# Equus caballus Protein phosphatase 3 regulatory subunit B, alpha (PPP3R1)

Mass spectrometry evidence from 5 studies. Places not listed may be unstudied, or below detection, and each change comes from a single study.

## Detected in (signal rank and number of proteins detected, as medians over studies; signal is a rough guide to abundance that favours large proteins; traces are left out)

* deep digital flexor tendon	#1300 of 3900 (1 study)
* superficial digital flexor tendon	#1600 of 4600 (1 study)
* left ventricle	#1700 of 4500 (1 study)
* right ventricle	#1800 of 4600 (1 study)
* endometrium	#1200 of 2000 (1 study)
* right atrium	#2000 of 4800 (1 study)
* myofibroblasts	#1600 of 3200 (1 study)
* left atrium	#2000 of 4500 (1 study)
* articular cartilage	#1900 of 3000 (1 study)
* common digital extensor tendon	#2600 of 3800 (1 study)

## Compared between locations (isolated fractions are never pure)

* Equus caballus | deep digital flexor tendon vs common digital extensor tendon | 2x higher (n=19)